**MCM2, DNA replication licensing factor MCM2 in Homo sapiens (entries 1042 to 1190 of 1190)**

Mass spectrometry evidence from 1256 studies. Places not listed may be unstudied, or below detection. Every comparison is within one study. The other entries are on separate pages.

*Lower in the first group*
- Sertoli cell only syndrome vs obstructive azoospermia with normal spermatogenesis [formalin-fixed paraffin-embedded testis biopsies from men with azoospermia]: 1.6-fold (n=9)
- PMA (24 h) vs untreated, in CAPN2 knockout cells [human CAPN2-knockout THP-1 cells]: 2.1-fold (n=4)
- TNF plus cycloheximide (4 h) vs before treatment [culture supernatant of human THP-1 cells]: 1.8-fold (n=4)
- TNF plus cycloheximide (24 h) vs before treatment [culture supernatant of human THP-1 cells]: 1.9-fold (n=4)
- PMA-differentiated M0 macrophages vs undifferentiated THP-1 monocytes [PMA-differentiated human THP-1 macrophages vs human THP-1 cells]: 7.3-fold (n=3)
- M1-like polarization (IFN-gamma + LPS) vs M0 macrophages [PMA-differentiated human THP-1 macrophages]: 1.5-fold (n=3)
- Nutlin-3a (24 h) vs DMSO, in RFX7 knock-out cells [human U2OS osteosarcoma cells]: 1.5-fold (n=10)
- H2O2 (5 min) vs untreated [chromatin fraction of human U2OS cells]: 1.6-fold (n=4)
- H2O2 (20 min) vs untreated [chromatin fraction of human U2OS cells]: 1.8-fold (n=4)
- H2O2 (60 min) vs untreated [chromatin fraction of human U2OS cells]: 1.7-fold (n=4)
- 1 mM glyoxal (48 h) vs untreated [primary human umbilical vein endothelial cells (HUVEC) cultured in vitro]: 1.6-fold (n=4)
- TBXT-inhibiting DARPin D4 vs control DARPin E3_5, both with non-targeting sgRNA [human UM-Chor1 chordoma cells expressing Cas9]: 2.5-fold (n=3)
- TBXT-inhibiting DARPin D4 vs control DARPin E3_5, both with IGFBP3 knockout [human UM-Chor1 chordoma cells expressing Cas9]: 2.3-fold (n=3)
- 100 mM ethanol for 48 h vs untreated [human VL-17A cells (HepG2 derivative overexpressing alcohol dehydrogenase and CYP2E1)]: 1.7-fold (n=5)
- TA shRNA knockdown vs no knockdown, both with doxycycline for 9 days [human WaGa Merkel cell carcinoma cells]: 1.9-fold (n=3)
- TA shRNA knockdown vs wild type (10 days) [human WaGa Merkel cell carcinoma cells]: 2.1-fold (n=3)
- aging vs control [human WI-38 fibroblast cells]: 9.5-fold

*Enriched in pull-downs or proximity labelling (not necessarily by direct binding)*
- RP11-433J24.5 microprotein pull-down vs FLAG control [anti-FLAG pull-downs from human cells expressing FLAG-tagged constructs]: 2.1-fold (n=3)
- 45S rRNA FISH+ labeling vs control [streptavidin pull-downs of biotinylated proteins from fixed human cultured cells]: 2.1-fold (n=3)
- PHB2-BirA*-Flag pull-down vs BirA*-Flag alone [streptavidin pull-downs from human cultured cells expressing BirA*-Flag fusions]: 3.2-fold (n=3)
- ATP5A pull-down vs mitochondrial-targeted control, empty vector, DMSO [streptavidin pull-downs of mitochondrial fractions from human cultured cells expressing TurboID (BF) fusions]: 2.1-fold (n=3)
- PLK1-3HA pull-down vs control pull-down [anti-HA pull-downs from human cultured cells arrested in mitosis with nocodazole and treated with BI-2536]: 5.1-fold (n=6)
- UXT BioID vs EGFP BioID, starvation [streptavidin pull-downs of BioID-labelled proteins from human Flp-In T-REx 293 cells]: 2.2-fold (n=3)
- DDX5 IP vs IgG IP, mock-infected [anti-DDX5 immunoprecipitates from human HCT116 cells]: quantified only in Mock DDX5 (n=2)
- DDX5 IP vs IgG IP, SINV-infected [anti-DDX5 immunoprecipitates from human HCT116 cells]: quantified only in SINV DDX5 (n=3)
- alkyne probe ABP816 pull-down vs DMSO [streptavidin pull-downs of probe-labelled HEK293 cell lysate]: quantified only in Probe ABP816 (n=3)
- eGFP-FAN1 pull-down vs parental cells without GFP-FAN1 [GFP-Trap pull-downs from nuclear-enriched extracts of human HEK293 Flp-In T-REx cells]: quantified only in eGFP-FAN1 bait (n=4)
- 10 uM Rabazi probe vs 10 uM rabeprazole without azide [probe-labelling pull-downs from human HEK293 MSR cells]: 4.3-fold (n=3)
- anti-FLAG pull-down of cytoplasmic (NES) 3xFLAG-RIPK2 vs IgG control pull-down [immunoprecipitates from RIPK2-knockout human HEK293T cells transfected with RIPK2 constructs]: 5.3-fold (n=4)
- TTC30B wild type pull-down vs control-transfected cells [Strep-Tactin pull-downs from human HEK293T cells]: 2-fold (n=6)
- APEX2-lamin A fusion vs free APEX2 [streptavidin pull-downs of biotinylated proteins from live human HEK293T cells expressing APEX2 constructs]: 2.3-fold (n=4)
- VPS72 antibody IP vs GFP antibody IP [native mononucleosome chromatin immunoprecipitates from human HEK293T cells]: 11-fold (n=2)
- WEL028 (1 µM, 48 h) probe pull-down vs DMSO vehicle, FES S700C knock-in [WEL028 probe streptavidin pull-downs from human HL-60 cells differentiated towards macrophages with PMA (16 nM, 48 h)]: quantified only in S700C WEL028 (n=3)
- SOX11 antibody pull-down vs IgG control [anti-SOX11 or IgG co-immunoprecipitations from formaldehyde-crosslinked human JeKo-1 mantle cell lymphoma cells]: 2.8-fold (n=3)
- ERα BAR vs no-primary-antibody control [BAR pull-downs from human MCF7 cells]: 3-fold (n=3)
- StcE E447D pull-down vs unenriched lysate [StcE E447D mucin pull-downs from human OVCAR-3 ovarian cancer cell lysate vs human OVCAR-3 ovarian cancer cell lysate]: 17-fold (n=3)
- surface biotinylation pull-down vs non-biotinylated control [KMT2A-rearranged B-cell precursor acute lymphoblastic leukemia patient-derived xenograft cells isolated from spleens of NSG mice]: 4.6-fold (n=11)
- 5' triphosphate ssRNA vs 5' hydroxyl ssRNA [nucleic acid affinity pull-downs from lysates of human THP-1 cells]: 2.4-fold (n=3)
- PARP1-GFP pull-down vs GFP alone, unirradiated [anti-GFP pull-downs from human U2OS (FRT) cells expressing GFP-tagged proteins]: quantified only in PARP1 (n=4)
- EdU-labelled nascent chromatin capture vs no-EdU control [EdU-labelled nascent chromatin captured by iPOC from human U2OS cells]: 2.4-fold (n=6)
- YFP-PML pull-down vs wild-type control pull-down, both untreated [anti-GFP nanobody pull-downs from nuclear extracts of human U2OS cells]: 2.9-fold (n=4)
- YFP-PML pull-down vs wild-type control pull-down, both treated with 1 uM arsenic for 2 h [anti-GFP nanobody pull-downs from nuclear extracts of human U2OS cells]: 3.9-fold (n=4)
- TRF2 ChIP vs IgG ChIP [anti-telomere-factor ChIP pull-downs of crosslinked chromatin from human U2OS cells]: 2.2-fold (n=4)
- SUMO2/3 pull-down vs IgG control pull-down, vehicle-treated [RIME chromatin pull-downs from human VCaP cells]: 29-fold (n=3)
- AR pull-down vs normal rabbit serum control pull-down, both with DHT for 2 h [RIME chromatin pull-downs from human VCaP cells]: 9.4-fold (n=3)

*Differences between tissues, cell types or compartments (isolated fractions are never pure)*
- embryonal carcinoma cells vs foreskin fibroblasts [Homo sapiens]: 28-fold higher (n=3)
- immune-enriched vs tumor-enriched cellular neighborhood [archival FFPE triple-negative breast cancer tissue, laser-microdissected cellular neighborhoods]: 2.7-fold lower (n=4)
- cortical plate vs ventricular zone [microdissected layers of human developing neocortex]: 39-fold lower (n=4, technical repeats)
- nucleus vs cytoplasm in mock-infected cells [Homo sapiens cultured cells]: 3.9-fold higher (n=4)
- supermeres vs extracellular vesicle pellet, 2D culture [conditioned medium of human DiFi colorectal cancer cells]: 19-fold lower (n=3)
- exomeres vs extracellular vesicle pellet, 3D culture [conditioned medium of human DiFi colorectal cancer cells]: quantified only in EV pellet 3D (n=3)
- supermeres vs extracellular vesicle pellet, 3D culture [conditioned medium of human DiFi colorectal cancer cells]: quantified only in EV pellet 3D (n=3)
- embryonic stem cells vs foreskin fibroblasts [Homo sapiens]: 33-fold higher (n=3)
- FOXJ1-positive vs FOXJ1-negative epithelium [laser-microdissected epithelial cells from human fallopian tube lesions and high-grade serous carcinoma]: 1.8-fold lower (n=25)
- fibroblasts vs iPSCs [Homo sapiens]: 2.8-fold lower (n=3)
- foreskin fibroblasts vs H9 embryonic stem cells [Homo sapiens]: 2-fold lower (n=3)
- foreskin fibroblasts vs HS980 embryonic stem cells [Homo sapiens]: 2.4-fold lower (n=3)
- nuclear vs cytoplasmic fraction, mock-infected [Homo sapiens foreskin fibroblasts]: 5.6-fold higher (n=3)
- nuclear fraction vs cytoplasmic fraction [Homo sapiens HEK293F cells]: 2.1-fold higher (n=4)
- microsomes vs cell lysate [human HEK293T cells expressing cleavable epitope-tagged REEP5]: 1.5-fold lower (n=3)
- microsomes vs cell lysate [human HEK293T cells expressing cleavable epitope-tagged SEC61b]: 1.4-fold lower (n=3)
- HepG2 cells vs PH5CH hepatocytes [Homo sapiens]: 2.4-fold lower (n=3)
- HT-29 cells vs iPSCs [Homo sapiens]: 1.6-fold lower (n=3)
- HUVECs vs iPSCs [Homo sapiens]: 10-fold lower (n=3)
- KURAMOCHI vs OVSAHO cells [Homo sapiens]: 1.9-fold higher (n=6)
- CD44-negative GLAST-negative oligodendrocyte-like cells vs CD44-positive GLAST-positive astrocyte-like cells [sorted cells of the IDH1-mutant astrocytoma-derived line LGG275 after growth factor withdrawal]: 1.8-fold higher (n=3)
- liver sinusoidal endothelial cells vs hepatocytes [Homo sapiens]: 15-fold higher (n=3)
- low-density vs normal-density neutrophils, both from G-CSF-treated donors [Homo sapiens]: 16-fold higher (n=6)
- MoVes vs small EVs [extracellular vesicles from human MDA-MB-231 breast cancer cells]: 7-fold lower (n=3)
- nucleus vs whole cell input [human neural stem cells]: 2.6-fold lower (n=4)
- nucleus vs cytosol [human neural stem cells]: 3-fold lower (n=4)
- hSYN1::dTomato+ neurons vs SOX2::EGFP+ progenitors at day 40 [Homo sapiens]: 3.5-fold lower (n=3)
- hSYN1::dTomato+ neurons vs SOX2::EGFP+ progenitors at day 60 [Homo sapiens]: 3.6-fold lower (n=3)
- hSYN1::dTomato+ neurons vs SOX2::EGFP+ progenitors at day 90 [Homo sapiens]: 3.4-fold lower (n=3)
- hSYN1::dTomato+ neurons vs SOX2::EGFP+ progenitors at day 120 [Homo sapiens]: 3.2-fold lower (n=3)
- ductal organoids vs exocrine tissue [Homo sapiens]: 4.7-fold higher (n=2)
- PC3 vs 22RV1 cells, both vehicle controls in full medium [Homo sapiens]: 1.6-fold higher (n=2)
- regulatory T cells vs conventional CD4+ T cells [Homo sapiens]: 1.9-fold higher (n=3)
- RKO cells vs iPSCs [Homo sapiens]: 1.4-fold lower (n=3)
- small extracellular vesicles vs cell lysate [human SW480 colorectal cancer cells]: quantified only in SW480 lysate (n=3)
- small membrane-bound remnants vs cell lysate [human SW480 colorectal cancer cells]: 19-fold lower (n=3)
- small membrane-bound remnants vs cell lysate [human SW620 colorectal cancer cells]: 40-fold lower (n=3)
- extruded nanovesicles vs whole cell lysate [Homo sapiens trophectoderm stem cells]: 2.9-fold lower (n=5)

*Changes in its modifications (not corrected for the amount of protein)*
- S108 phosphorylation (P49736): cisplatin for 24 h vs untreated, V5-CT45 cells [human OVCAR5 ovarian cancer cells]: 1.7-fold lower (n=4)
- S108 phosphorylation (P49736): 8 days vs 0 min of differentiation [human pluripotent stem cells differentiating into cerebral organoids]: 1.3-fold lower (n=4)
- S108 phosphorylation (P49736): 10 µM L41 (72 h) vs untreated [human U251 glioblastoma cells]: 1.5-fold higher (n=4)
- S13 phosphorylation (P49736): activation for 15 min vs unstimulated [human Jurkat T cells]: 3-fold higher (n=3)
- S13 phosphorylation (P49736): activation for 6 h vs unstimulated [human Jurkat T cells]: 3.4-fold higher (n=3)
- S13 phosphorylation (P49736): activation for 18 h vs unstimulated [human Jurkat T cells]: 2.4-fold higher (n=3)
- S13 phosphorylation (P49736): overnight delay vs direct processing, both snap-frozen [mononuclear cells from acute myeloid leukemia patient blood, snap-frozen]: 4.1-fold lower (n=2)
- S13 phosphorylation (P49736): cisplatin for 24 h vs untreated, V5-CT45 cells [human OVCAR5 ovarian cancer cells]: 1.7-fold lower (n=4)
- S139 phosphorylation (P49736): osimertinib-resistant AZR3 vs sensitive parental, both DMSO-treated [human H1975 lung adenocarcinoma cells]: 1.8-fold lower (n=3)
- S139 phosphorylation (P49736): osimertinib-resistant AZR3 vs sensitive parental, both treated with 50 nM osimertinib for 1 h [human H1975 lung adenocarcinoma cells]: 1.8-fold lower (n=3)
- S139 phosphorylation (P49736): calcium ionophore-derived EVs (30 min) vs PBS [human HMEC-1 microvascular endothelial cells]: 2.9-fold lower (n=3)
- S139 phosphorylation (P49736): okadaic acid vs untreated [human retinal pigment epithelial cells]: 1.3-fold lower (n=3)
- S139 phosphorylation (P49736): DYRK1A(WT)-SFB overexpression vs parental [human RPE-1 retinal pigment epithelial cells]: 2.3-fold lower (n=4)
- S139 phosphorylation (P49736): kinase-dead DYRK1A(K188R)-SFB vs wild-type DYRK1A-SFB overexpression [human RPE-1 retinal pigment epithelial cells]: 2-fold higher (n=4)
- S139 phosphorylation (P49736): differentiated adipocytes (solvent) vs preadipocytes [differentiated human SGBS adipocytes at day 12 vs human SGBS preadipocytes]: 2.6-fold lower (n=4)
- S139 phosphorylation (P49736): MRTX1257 (72 h) vs DMSO [human SW837 colorectal cancer cells]: 1.4-fold lower (n=4)
- S139 phosphorylation (P49736): ETC-159 (56 h) vs vehicle [orthotopic xenograft tumours of human HPAF-II pancreatic cancer cells in NSG mice]: 2.4-fold lower (n=5)
- S170 phosphorylation (P49736): MRTX1257 (24 h) vs DMSO [human MIA PaCa-2 pancreatic cancer cells]: 1.7-fold higher (n=4)
- S170 phosphorylation (P49736): vvDD-IL2 vaccinia virus infection vs mock [human PANC-1 pancreatic carcinoma cells]: 1.7-fold higher (n=4)
- S170 phosphorylation (P49736): ionizing irradiation vs untreated, RNA-Bee lysis [human U2OS osteosarcoma cells]: 3.6-fold higher (n=3)
- S181 and/or S187 phosphorylation (P49736): kinase-dead DYRK1A(K188R)-SFB vs wild-type DYRK1A-SFB overexpression [human RPE-1 retinal pigment epithelial cells]: quantified only in DYRK1A K188R overexpression (n=4)
- S26 phosphorylation (P49736): orthochromatic stage vs polychromatophilic stage [FACS-sorted erythroid cells from in vitro differentiation of human CD34+ hematopoietic stem and progenitor cells]: 4.8-fold lower (n=4)
- S26 phosphorylation (P49736): cisplatin for 24 h vs untreated, V5-CT45 cells [human OVCAR5 ovarian cancer cells]: 1.7-fold higher (n=4)
- S26 phosphorylation (P49736): copanlisib (24 h) vs vehicle control (24 h) [human pancreatic ductal adenocarcinoma cells]: 2.1-fold lower (n=3)
- S26 phosphorylation (P49736): copanlisib plus subasumstat (24 h) vs vehicle control (24 h) [human pancreatic ductal adenocarcinoma cells]: 2.1-fold lower (n=3)
- S26 phosphorylation (P49736): okadaic acid vs untreated [human retinal pigment epithelial cells]: 1.5-fold higher (n=3)
- S26 phosphorylation (P49736): DYRK1A(WT)-SFB overexpression vs parental [human RPE-1 retinal pigment epithelial cells]: 2.8-fold lower (n=4)
- S26 phosphorylation (P49736): kinase-dead DYRK1A(K188R)-SFB vs wild-type DYRK1A-SFB overexpression [human RPE-1 retinal pigment epithelial cells]: 2.4-fold higher (n=4)
- S27 phosphorylation (P49736): osimertinib-resistant AZR3 vs sensitive parental, both treated with 50 nM osimertinib for 1 h [human H1975 lung adenocarcinoma cells]: 1.8-fold lower (n=3)
- S27 phosphorylation (P49736): osimertinib-resistant AZR4 vs sensitive parental, both treated with 50 nM osimertinib for 1 h [human H1975 lung adenocarcinoma cells]: 1.6-fold lower (n=3)
- S27 phosphorylation (P49736): copanlisib plus subasumstat (24 h) vs vehicle control (24 h) [human pancreatic ductal adenocarcinoma cells]: 1.6-fold lower (n=3)
- S27 phosphorylation (P49736): DYRK1B-SFB overexpression (doxycycline, 36 h) vs DYRK1B control line [human RPE1 epithelial cells]: 2.3-fold lower (n=2)
- S27 phosphorylation (P49736): DYRK1A(WT)-SFB overexpression vs parental [human RPE-1 retinal pigment epithelial cells]: 3.1-fold lower (n=4)
- S27 phosphorylation (P49736): kinase-dead DYRK1A(K188R)-SFB vs wild-type DYRK1A-SFB overexpression [human RPE-1 retinal pigment epithelial cells]: 2.9-fold higher (n=4)
- S27 phosphorylation (P49736): 2 µM rosiglitazone vs solvent control [differentiated human SGBS adipocytes at day 12]: 2.1-fold higher (n=4)
- S27 phosphorylation (P49736): differentiated adipocytes (solvent) vs preadipocytes [differentiated human SGBS adipocytes at day 12 vs human SGBS preadipocytes]: 14-fold lower (n=4)
- S31 phosphorylation (P49736): orthochromatic stage vs polychromatophilic stage [FACS-sorted erythroid cells from in vitro differentiation of human CD34+ hematopoietic stem and progenitor cells]: 2.9-fold lower (n=4)
- S31 phosphorylation (P49736): cisplatin for 24 h vs untreated, V5 control cells [human OVCAR5 ovarian cancer cells]: 2.3-fold higher (n=4)
- S31 phosphorylation (P49736): cisplatin for 24 h vs untreated, V5-CT45 cells [human OVCAR5 ovarian cancer cells]: 2.2-fold higher (n=4)
- S31 phosphorylation (P49736): DYRK1A(WT)-SFB overexpression vs parental [human RPE-1 retinal pigment epithelial cells]: 3.8-fold lower (n=4)
- S31 phosphorylation (P49736): kinase-dead DYRK1A(K188R)-SFB vs wild-type DYRK1A-SFB overexpression [human RPE-1 retinal pigment epithelial cells]: 3.3-fold higher (n=4)
- S381 phosphorylation (P49736): vincristine vs untreated [human BE(2)-C MYCN-amplified neuroblastoma cells]: 2.6-fold higher (n=3)
- S381 phosphorylation (P49736): MRTX1257 (72 h) vs DMSO [human NCI-H358 lung cancer cells]: 1.9-fold lower (n=4)
- S381 phosphorylation (P49736): cisplatin for 24 h vs untreated, V5-CT45 cells [human OVCAR5 ovarian cancer cells]: 2.6-fold lower (n=4)
- S381 phosphorylation (P49736): vvDD-IL2 vaccinia virus infection vs mock [human PANC-1 pancreatic carcinoma cells]: 1.4-fold lower (n=4)
- S381 phosphorylation (P49736): okadaic acid vs untreated [human retinal pigment epithelial cells]: 1.3-fold lower (n=3)
- S381 phosphorylation (P49736): DYRK1A(WT)-SFB overexpression vs parental [human RPE-1 retinal pigment epithelial cells]: 2.4-fold lower (n=4)
- S381 phosphorylation (P49736): kinase-dead DYRK1A(K188R)-SFB vs wild-type DYRK1A-SFB overexpression [human RPE-1 retinal pigment epithelial cells]: 2.7-fold higher (n=4)
- S381 phosphorylation (P49736): 4 days vs 0 min of differentiation [human pluripotent stem cells differentiating into cerebral organoids]: 1.5-fold lower (n=4)
- S381 phosphorylation (P49736): 8 days vs 0 min of differentiation [human pluripotent stem cells differentiating into cerebral organoids]: 1.8-fold lower (n=4)
- S40 phosphorylation (P49736): activation for 6 h vs unstimulated [human Jurkat T cells]: 2.1-fold lower (n=3)
- S40 phosphorylation (P49736): 10% serum (10 min) vs untreated [human MIA PaCa-2 cells]: 4.4-fold lower (n=4)
- S40 phosphorylation (P49736): cisplatin for 24 h vs untreated, V5-CT45 cells [human OVCAR5 ovarian cancer cells]: 3.4-fold higher (n=4)
- S40 phosphorylation (P49736): DYRK1A(WT)-SFB overexpression vs parental [human RPE-1 retinal pigment epithelial cells]: 3-fold lower (n=4)
- S40 phosphorylation (P49736): kinase-dead DYRK1A(K188R)-SFB vs wild-type DYRK1A-SFB overexpression [human RPE-1 retinal pigment epithelial cells]: 4.5-fold higher (n=4)
- S41 phosphorylation (P49736): glucagon vs vehicle [human hepatocellular carcinoma cells, phosphopeptide-enriched]: 11-fold lower (n=4)
- S41 phosphorylation (P49736): okadaic acid vs untreated [human retinal pigment epithelial cells]: 1.4-fold lower (n=3)
- S41 phosphorylation (P49736): DYRK1B-SFB overexpression (doxycycline, 36 h) vs DYRK1B control line [human RPE1 epithelial cells]: 2-fold lower (n=2)
- S41 phosphorylation (P49736): kinase-dead DYRK1A(K188R)-SFB vs wild-type DYRK1A-SFB overexpression [human RPE-1 retinal pigment epithelial cells]: 2.7-fold higher (n=4)
- S41 phosphorylation (P49736): 8 days vs 0 min of differentiation [human pluripotent stem cells differentiating into cerebral organoids]: 1.4-fold higher (n=4)
- S5 phosphorylation (P49736): 10% serum (10 min) vs untreated [human DLD-1 cells]: 83-fold lower (n=4)
- S5 phosphorylation (P49736): orthochromatic stage vs polychromatophilic stage [FACS-sorted erythroid cells from in vitro differentiation of human CD34+ hematopoietic stem and progenitor cells]: 4.6-fold lower (n=4)
- T158 phosphorylation (P49736): MRTX1257 (24 h) vs DMSO [human MIA PaCa-2 pancreatic cancer cells]: 1.9-fold higher (n=4)
- T39 phosphorylation (P49736): CT45 siRNA vs control siRNA, carboplatin [human 59M ovarian cancer cells]: 6.2-fold higher (n=4)
- T39 phosphorylation (P49736): cisplatin for 24 h vs untreated, V5-CT45 cells [human OVCAR5 ovarian cancer cells]: 4.8-fold higher (n=4)
- T39 phosphorylation (P49736): okadaic acid vs untreated [human retinal pigment epithelial cells]: 1.5-fold lower (n=3)